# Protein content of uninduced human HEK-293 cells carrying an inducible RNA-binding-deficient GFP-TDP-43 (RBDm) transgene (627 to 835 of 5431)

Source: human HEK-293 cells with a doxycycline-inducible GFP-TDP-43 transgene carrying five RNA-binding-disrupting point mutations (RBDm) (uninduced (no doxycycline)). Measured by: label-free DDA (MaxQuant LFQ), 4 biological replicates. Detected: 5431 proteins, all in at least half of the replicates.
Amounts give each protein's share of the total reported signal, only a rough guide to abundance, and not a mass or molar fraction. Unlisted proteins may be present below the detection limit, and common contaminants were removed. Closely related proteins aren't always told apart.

gene_name,protein,abundance (%)
TCERG1,Transcription elongation regulator 1,0.028
CACYBP,Calcyclin-binding protein,0.028
SLC1A5,Neutral amino acid transporter B(0),0.028
TOMM70,Mitochondrial import receptor subunit TOM70,0.028
PLXNA1,Plexin-A1,0.028
FH,"Fumarate hydratase, mitochondrial",0.028
ACTN1,Alpha-actinin-1,0.028
DPYSL3,Dihydropyrimidinase-related protein 3,0.028
COPB2,Coatomer subunit beta',0.028
VAPA,Vesicle-associated membrane protein-associated protein A,0.027
IDH3A,"Isocitrate dehydrogenase [NAD] subunit alpha, mitochondrial",0.027
ETF1,Eukaryotic peptide chain release factor subunit 1,0.027
CYB5R3,NADH-cytochrome b5 reductase 3,0.027
U2SURP,U2 snRNP-associated SURP motif-containing protein,0.027
PPP2CB,Serine/threonine-protein phosphatase 2A catalytic subunit beta isoform,0.027
MDC1,Mediator of DNA damage checkpoint protein 1,0.027
RPS28,Small ribosomal subunit protein eS28,0.027
ANXA11,Annexin A11,0.027
PPP2R2A,Serine/threonine-protein phosphatase 2A 55 kDa regulatory subunit B alpha isoform,0.027
SDHA,"Succinate dehydrogenase [ubiquinone] flavoprotein subunit, mitochondrial",0.027
WARS1,"Tryptophan--tRNA ligase, cytoplasmic",0.027
CCDC124,Coiled-coil domain-containing protein 124,0.027
HMGN1,Non-histone chromosomal protein HMG-14,0.027
HCFC1,Host cell factor 1,0.027
RTRAF,"RNA transcription, translation and transport factor protein",0.027
BANF1,Barrier-to-autointegration factor,0.027
XPNPEP1,Xaa-Pro aminopeptidase 1,0.027
WDR1,WD repeat-containing protein 1,0.027
VBP1,Prefoldin subunit 3,0.027
TMX1,Thioredoxin-related transmembrane protein 1,0.026
CKMT1A,"Creatine kinase U-type, mitochondrial",0.026
COPS4,COP9 signalosome complex subunit 4,0.026
EIF3J,Eukaryotic translation initiation factor 3 subunit J,0.026
TPP2,Tripeptidyl-peptidase 2,0.026
CORO1C,Coronin-1C,0.026
CCAR1,Cell division cycle and apoptosis regulator protein 1,0.026
ARF1/ARF3,ADP-ribosylation factor 1,0.026
HUWE1,E3 ubiquitin-protein ligase HUWE1,0.026
SLC3A2,Amino acid transporter heavy chain SLC3A2,0.026
PSMD7,26S proteasome non-ATPase regulatory subunit 7,0.026
PSMA6,Proteasome subunit alpha type-6,0.026
HSD17B4,Peroxisomal multifunctional enzyme type 2,0.026
BAG2,BAG family molecular chaperone regulator 2,0.026
PRPF6,Pre-mRNA-processing factor 6,0.026
HNRNPUL1,Heterogeneous nuclear ribonucleoprotein U-like protein 1,0.026
UBE2I,SUMO-conjugating enzyme UBC9,0.026
RBM14,RNA-binding protein 14,0.026
DHX30,ATP-dependent RNA helicase DHX30,0.026
ANP32E,Acidic leucine-rich nuclear phosphoprotein 32 family member E,0.026
DBN1,Drebrin,0.026
MT-CO2,Cytochrome c oxidase subunit 2,0.026
SERPINH1,Serpin H1,0.026
PRPS1,Ribose-phosphate pyrophosphokinase 1,0.025
CDC42,Cell division control protein 42 homolog,0.025
PLEC,Plectin,0.025
IARS2,"Isoleucine--tRNA ligase, mitochondrial",0.025
PYGL,"Glycogen phosphorylase, liver form",0.025
AHSA1,Activator of 90 kDa heat shock protein ATPase homolog 1,0.025
DDOST,Dolichyl-diphosphooligosaccharide--protein glycosyltransferase 48 kDa subunit,0.025
KIF11,Kinesin-like protein KIF11,0.025
PGM1,Phosphoglucomutase-1,0.025
GNL3,Guanine nucleotide-binding protein-like 3,0.025
PSMB7,Proteasome subunit beta type-7,0.025
RRM1,Ribonucleoside-diphosphate reductase large subunit,0.025
DIAPH1,Protein diaphanous homolog 1,0.025
ACTR1A,Alpha-centractin,0.025
EIF4G2,Eukaryotic translation initiation factor 4 gamma 2,0.025
CHERP,Calcium homeostasis endoplasmic reticulum protein,0.025
MRPL12,Large ribosomal subunit protein bL12m,0.025
MTREX,Exosome RNA helicase MTR4,0.025
ZFR,Zinc finger RNA-binding protein,0.025
DDT/DDTL,D-dopachrome decarboxylase,0.025
NARS1,"Asparagine--tRNA ligase, cytoplasmic",0.025
PITRM1,"Presequence protease, mitochondrial",0.025
AP1B1,AP-1 complex subunit beta-1,0.025
PSMD4,26S proteasome non-ATPase regulatory subunit 4,0.025
SARS1,"Serine--tRNA ligase, cytoplasmic",0.025
SMS,Spermine synthase,0.025
SRP54,Signal recognition particle subunit SRP54,0.024
MSH6,DNA mismatch repair protein Msh6,0.024
GLOD4,Glyoxalase domain-containing protein 4,0.024
GOLGB1,Golgin subfamily B member 1,0.024
SDHB,"Succinate dehydrogenase [ubiquinone] iron-sulfur subunit, mitochondrial",0.024
RPL18A,Large ribosomal subunit protein eL20,0.024
LRRC47,Leucine-rich repeat-containing protein 47,0.024
MSN,Moesin,0.024
DDX18,ATP-dependent RNA helicase DDX18,0.024
CSNK2B,Casein kinase II subunit beta,0.024
PDS5A,Sister chromatid cohesion protein PDS5 homolog A,0.024
VAPB,Vesicle-associated membrane protein-associated protein B/C,0.024
SEPTIN2,Septin-2,0.024
ATXN2L,Ataxin-2-like protein,0.024
PFDN5,Prefoldin subunit 5,0.024
ATP5PF,"ATP synthase peripheral stalk subunit F6, mitochondrial",0.024
PTPN11,Tyrosine-protein phosphatase non-receptor type 11,0.024
NCAPD2,Condensin complex subunit 1,0.024
IDE,Insulin-degrading enzyme,0.024
ABCF1,ATP-binding cassette sub-family F member 1,0.024
LMNB2,Lamin-B2,0.024
EMD,Emerin,0.023
TFRC,Transferrin receptor protein 1,0.023
SRRM1,Serine/arginine repetitive matrix protein 1,0.023
LMAN2,Vesicular integral-membrane protein VIP36,0.023
NMT1,Glycylpeptide N-tetradecanoyltransferase 1,0.023
PSPC1,Paraspeckle component 1,0.023
TES,Testin,0.023
BTF3L4,Transcription factor BTF3 homolog 4,0.023
EIF3H,Eukaryotic translation initiation factor 3 subunit H,0.023
PSMD13,26S proteasome non-ATPase regulatory subunit 13,0.023
DDX27,Probable ATP-dependent RNA helicase DDX27,0.023
ESYT1,Extended synaptotagmin-1,0.023
SNW1,SNW domain-containing protein 1,0.023
SNRPA1,U2 small nuclear ribonucleoprotein A',0.023
PAK2,Serine/threonine-protein kinase PAK 2,0.023
ACSL3,Fatty acid CoA ligase Acsl3,0.023
ME2,"NAD-dependent malic enzyme, mitochondrial",0.023
TIMM50,Mitochondrial import inner membrane translocase subunit TIM50,0.022
HMGB3,High mobility group protein B3,0.022
WDR12,Ribosome biogenesis protein WDR12,0.022
DDAH1,"N(G),N(G)-dimethylarginine dimethylaminohydrolase 1",0.022
TPM3,Tropomyosin alpha-3 chain,0.022
LASP1,LIM and SH3 domain protein 1,0.022
AGPS,"Alkyldihydroxyacetonephosphate synthase, peroxisomal",0.022
TXNL1,Thioredoxin-like protein 1,0.022
RYR3,Ryanodine receptor 3,0.022
CNOT1,CCR4-NOT transcription complex subunit 1,0.022
PARN,Poly(A)-specific ribonuclease PARN,0.022
NUP155,Nuclear pore complex protein Nup155,0.022
CLINT1,Clathrin interactor 1,0.022
NSF,Vesicle-fusing ATPase,0.022
UBTF,Nucleolar transcription factor 1,0.022
EDF1,Endothelial differentiation-related factor 1,0.022
STUB1,E3 ubiquitin-protein ligase CHIP,0.022
MPI,Mannose-6-phosphate isomerase,0.022
PRPF40A,Pre-mRNA-processing factor 40 homolog A,0.022
EPPK1,Epiplakin,0.022
PFDN2,Prefoldin subunit 2,0.022
ACAA2,"3-ketoacyl-CoA thiolase, mitochondrial",0.022
PPIF,"Peptidyl-prolyl cis-trans isomerase F, mitochondrial",0.022
SRSF11,Serine/arginine-rich splicing factor 11,0.022
RPS15A,Small ribosomal subunit protein uS8,0.022
CNDP2,Cytosolic non-specific dipeptidase,0.022
ATP5PO,"ATP synthase peripheral stalk subunit OSCP, mitochondrial",0.022
NAT10,RNA cytidine acetyltransferase,0.021
RPA2,Replication protein A 32 kDa subunit,0.021
PIN4,Peptidyl-prolyl cis-trans isomerase NIMA-interacting 4,0.021
DNAJC8,DnaJ homolog subfamily C member 8,0.021
TMED10,Transmembrane emp24 domain-containing protein 10,0.021
SUPT6H,Transcription elongation factor SPT6,0.021
PSMB5,Proteasome subunit beta type-5,0.021
SLC25A3,Solute carrier family 25 member 3,0.021
BAZ1B,Tyrosine-protein kinase BAZ1B,0.021
GNB1,Guanine nucleotide-binding protein G(I)/G(S)/G(T) subunit beta-1,0.021
AKR1A1,Aldo-keto reductase family 1 member A1,0.021
RAB1A,Ras-related protein Rab-1A,0.021
RRP12,RRP12-like protein,0.021
AKR1B1,Aldo-keto reductase family 1 member B1,0.021
MSH2,DNA mismatch repair protein Msh2,0.021
GTF2I,General transcription factor II-I,0.021
HEXB,Beta-hexosaminidase subunit beta,0.021
DNM1L,Dynamin-1-like protein,0.021
GLA,Alpha-galactosidase A,0.021
HADHB,"Trifunctional enzyme subunit beta, mitochondrial",0.021
FARSA,Phenylalanine--tRNA ligase alpha subunit,0.021
PFDN6,Prefoldin subunit 6,0.021
BCAS2,Pre-mRNA-splicing factor SPF27,0.021
CPNE3,Copine-3,0.021
EPB41L3,Band 4.1-like protein 3,0.021
ALDH2,"Aldehyde dehydrogenase, mitochondrial",0.021
GRPEL1,"GrpE protein homolog 1, mitochondrial",0.021
ALDH1A2,Retinal dehydrogenase 2,0.021
PSMD6,26S proteasome non-ATPase regulatory subunit 6,0.02
NDUFS1,"NADH-ubiquinone oxidoreductase 75 kDa subunit, mitochondrial",0.02
LONP1,"Lon protease homolog, mitochondrial",0.02
SPAG9,C-Jun-amino-terminal kinase-interacting protein 4,0.02
SF1,Splicing factor 1,0.02
COPS3,COP9 signalosome complex subunit 3,0.02
PDAP1,28 kDa heat- and acid-stable phosphoprotein,0.02
TUBG1/TUBG2,Tubulin gamma-1 chain,0.02
SCP2,Sterol carrier protein 2,0.02
SNX2,Sorting nexin-2,0.02
VPS35,Vacuolar protein sorting-associated protein 35,0.02
KPNA6,Importin subunit alpha-7,0.02
DRG1,Developmentally-regulated GTP-binding protein 1,0.02
GRSF1,G-rich sequence factor 1,0.02
RIF1,Telomere-associated protein RIF1,0.02
NUFIP2,FMR1-interacting protein NUFIP2,0.02
EIF3K,Eukaryotic translation initiation factor 3 subunit K,0.02
PPP1CC,Serine/threonine-protein phosphatase PP1-gamma catalytic subunit,0.02
ACTL6A,Actin-like protein 6A,0.02
SEC13,Protein SEC13 homolog,0.02
MDN1,Midasin,0.02
DNAJA2,DnaJ homolog subfamily A member 2,0.02
EDC4,Enhancer of mRNA-decapping protein 4,0.02
RNPS1,RNA-binding protein with serine-rich domain 1,0.02
ERP44,Endoplasmic reticulum resident protein 44,0.02
ARCN1,Coatomer subunit delta,0.02
RHOA,Transforming protein RhoA,0.02
RAE1,mRNA export factor RAE1,0.02
UQCRFS1/UQCRFS1P1,"Cytochrome b-c1 complex subunit Rieske, mitochondrial",0.02
SUMO1,Small ubiquitin-related modifier 1,0.02
RPL22,Large ribosomal subunit protein eL22,0.02
DLAT,"Dihydrolipoyllysine-residue acetyltransferase component of pyruvate dehydrogenase complex, mitochondrial",0.019
LIG3,DNA ligase 3,0.019
SGTA,Small glutamine-rich tetratricopeptide repeat-containing protein alpha,0.019
TOP2B,DNA topoisomerase 2-beta,0.019
RAI14,Ankycorbin,0.019
ELOB,Elongin-B,0.019
IDH3B,"Isocitrate dehydrogenase [NAD] subunit beta, mitochondrial",0.019